Title: Sindbis-eGFP vector versus PBS injection in mouse organotypic hippocampal slices at 72 h

Recombinant, replication-deficient Sindbis virus vectors are widely used for short-term overexpression of proteins in neurons. Here, organotypic hippocampal slice cultures from young C57BL/6 mice were injected either with a Sindbis vector encoding eGFP, which transduced most cells, or with PBS. Whole-slice proteomes were compared three days later to see how the vector itself affects the tissue.

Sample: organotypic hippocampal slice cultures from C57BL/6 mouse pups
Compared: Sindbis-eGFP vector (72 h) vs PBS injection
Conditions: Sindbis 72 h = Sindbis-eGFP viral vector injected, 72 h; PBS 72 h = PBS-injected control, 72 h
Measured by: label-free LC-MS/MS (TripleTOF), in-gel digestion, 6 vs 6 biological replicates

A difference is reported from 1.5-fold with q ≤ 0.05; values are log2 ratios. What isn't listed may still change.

Of 1715 proteins compared, 23 were higher and 54 lower in “Sindbis 72 h” than in “PBS 72 h”.

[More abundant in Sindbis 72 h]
{"Gene": "Fth1", "Log2 ratio": "+1.4", "Same direction in": "6/6"}
{"Gene": "Actr3b", "Log2 ratio": "+1.1", "Same direction in": "6/6"}
{"Gene": "Ftl1", "Log2 ratio": "+1.0", "Same direction in": "6/6"}
{"Gene": "Slc7a14", "Log2 ratio": "+1.0", "Same direction in": "5/5"}
{"Gene": "Vcam1", "Log2 ratio": "+0.8", "Same direction in": "6/6"}
{"Gene": "Gabrb1", "Log2 ratio": "+0.8", "Same direction in": "3/3"}
{"Gene": "Psme1", "Log2 ratio": "+0.7", "Same direction in": "6/6"}
{"Gene": "Tnc", "Log2 ratio": "+0.7", "Same direction in": "6/6"}

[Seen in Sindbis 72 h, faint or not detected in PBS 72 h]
{"Gene": "Ifit1", "Replicates detected": "6/6"}
{"Gene": "Isg15", "Replicates detected": "6/6"}
{"Gene": "Gbp2", "Replicates detected": "6/6"}
{"Gene": "Stat1", "Replicates detected": "6/6"}
{"Gene": "H2-D1/H2-L", "Replicates detected": "6/6"}
{"Gene": "Gbp5", "Replicates detected": "5/6"}
{"Gene": "Ifit2", "Replicates detected": "5/6"}
{"Gene": "Iigp1", "Replicates detected": "6/6"}
{"Gene": "Icam1", "Replicates detected": "6/6"}
{"Gene": "Rigi", "Replicates detected": "6/6"}
{"Gene": "Rnf213", "Replicates detected": "6/6"}
{"Gene": "Lmna", "Replicates detected": "5/6"}
{"Gene": "Stat2", "Replicates detected": "6/6"}
{"Gene": "Igtp", "Replicates detected": "6/6"}
{"Gene": "Mvp", "Replicates detected": "6/6"}

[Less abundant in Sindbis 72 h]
{"Symbol": "Ctnna1", "Log2 ratio": -2.6, "Same direction in": "5/5"}
{"Symbol": "Chl1", "Log2 ratio": -1.9, "Same direction in": "6/6"}
{"Symbol": "Epb41l2", "Log2 ratio": -1.9, "Same direction in": "6/6"}
{"Symbol": "Dag1", "Log2 ratio": -1.6, "Same direction in": "3/3"}
{"Symbol": "Kif1a", "Log2 ratio": -1.5, "Same direction in": "4/5"}
{"Symbol": "Aldh1a1", "Log2 ratio": -1.4, "Same direction in": "4/4"}
{"Symbol": "Prex1", "Log2 ratio": -1.4, "Same direction in": "5/5"}
{"Symbol": "Ahnak", "Log2 ratio": -1.4, "Same direction in": "2/2"}
{"Symbol": "Tbcd", "Log2 ratio": -1.3, "Same direction in": "5/5"}
{"Symbol": "Tjp1", "Log2 ratio": -1.2, "Same direction in": "4/4"}
{"Symbol": "H1-4", "Log2 ratio": -1.1, "Same direction in": "6/6"}
{"Symbol": "Hspb1", "Log2 ratio": -1.1, "Same direction in": "6/6"}
{"Symbol": "Hdlbp", "Log2 ratio": -1.0, "Same direction in": "5/6"}
{"Symbol": "Glul", "Log2 ratio": -1.0, "Same direction in": "6/6"}
{"Symbol": "Ddx3x/D1Pas1", "Log2 ratio": -1.0, "Same direction in": "6/6"}
{"Symbol": "Oplah", "Log2 ratio": -0.9, "Same direction in": "6/6"}
{"Symbol": "Slc4a4", "Log2 ratio": -0.9, "Same direction in": "6/6"}
{"Symbol": "Add3", "Log2 ratio": -0.9, "Same direction in": "6/6"}
{"Symbol": "S100a4", "Log2 ratio": -0.9, "Same direction in": "6/6"}
{"Symbol": "Ndrg2", "Log2 ratio": -0.9, "Same direction in": "6/6"}
{"Symbol": "Gstm1", "Log2 ratio": -0.9, "Same direction in": "6/6"}
{"Symbol": "Plpp3", "Log2 ratio": -0.9, "Same direction in": "5/5"}
{"Symbol": "Fbxo2", "Log2 ratio": -0.8, "Same direction in": "6/6"}
{"Symbol": "Myo6", "Log2 ratio": -0.8, "Same direction in": "6/6"}
{"Symbol": "Llgl1", "Log2 ratio": -0.8, "Same direction in": "5/5"}
{"Symbol": "Cdh2", "Log2 ratio": -0.8, "Same direction in": "6/6"}
{"Symbol": "Vim", "Log2 ratio": -0.8, "Same direction in": "6/6"}
{"Symbol": "Septin2", "Log2 ratio": -0.8, "Same direction in": "6/6"}
{"Symbol": "Tagln3", "Log2 ratio": -0.8, "Same direction in": "6/6"}
{"Symbol": "Prdx6", "Log2 ratio": -0.7, "Same direction in": "6/6"}
{"Symbol": "Gfap", "Log2 ratio": -0.7, "Same direction in": "6/6"}
{"Symbol": "Rrbp1", "Log2 ratio": -0.7, "Same direction in": "6/6"}
{"Symbol": "Sfxn5", "Log2 ratio": -0.7, "Same direction in": "6/6"}
{"Symbol": "Slc1a2", "Log2 ratio": -0.7, "Same direction in": "6/6"}
{"Symbol": "Hspb6", "Log2 ratio": -0.7, "Same direction in": "3/3"}
{"Symbol": "Skp1", "Log2 ratio": -0.7, "Same direction in": "6/6"}
{"Symbol": "Lxn", "Log2 ratio": -0.7, "Same direction in": "6/6"}
{"Symbol": "S100a1", "Log2 ratio": -0.7, "Same direction in": "5/5"}
{"Symbol": "Neo1", "Log2 ratio": -0.7, "Same direction in": "4/4"}
{"Symbol": "Cd109", "Log2 ratio": -0.7, "Same direction in": "6/6"}
{"Symbol": "Cspg5", "Log2 ratio": -0.7, "Same direction in": "4/4"}
{"Symbol": "Slc1a3", "Log2 ratio": -0.7, "Same direction in": "6/6"}
{"Symbol": "Ddah1", "Log2 ratio": -0.7, "Same direction in": "6/6"}
{"Symbol": "Aldoc", "Log2 ratio": -0.7, "Same direction in": "6/6"}
{"Symbol": "Ctnnb1", "Log2 ratio": -0.7, "Same direction in": "6/6"}
{"Symbol": "Mbp", "Log2 ratio": -0.7, "Same direction in": "6/6"}
{"Symbol": "Lrp1", "Log2 ratio": -0.7, "Same direction in": "6/6"}
{"Symbol": "Csrp1", "Log2 ratio": -0.6, "Same direction in": "6/6"}
{"Symbol": "Pea15", "Log2 ratio": -0.6, "Same direction in": "6/6"}
{"Symbol": "Agl", "Log2 ratio": -0.6, "Same direction in": "6/6"}
{"Symbol": "Itgav", "Log2 ratio": -0.6, "Same direction in": "6/6"}
{"Symbol": "Ezr", "Log2 ratio": -0.6, "Same direction in": "6/6"}
{"Symbol": "Aldh1l1", "Log2 ratio": -0.6, "Same direction in": "6/6"}

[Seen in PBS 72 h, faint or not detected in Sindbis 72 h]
{"Gene name": "S100a13", "Replicates detected": "5/6"}

Many interferon-stimulated and antiviral proteins are detected only after vector injection, including RIG-I, STAT1, STAT2, ISG15, IFIT1, IFIT2, guanylate-binding proteins and MHC class I. Together they form a typical innate antiviral response. Several astroglial proteins are lower, including glutamine synthetase, Aldh1l1, NDRG2, vimentin and the sodium bicarbonate cotransporter; this may partly reflect the general shutdown of host protein synthesis that alphavirus vectors cause in heavily transduced cells.